Title: LPS 16:1

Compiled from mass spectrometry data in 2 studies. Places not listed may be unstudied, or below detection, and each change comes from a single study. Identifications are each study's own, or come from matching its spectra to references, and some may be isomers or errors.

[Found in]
* cerebral cortex (Mus musculus) — 1 study
* colon (Mus musculus) — 1 study

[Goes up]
* aged (112 weeks) vs young (8 weeks), in cerebral cortex of male C57BL/6J mice: 2.4× (n=5)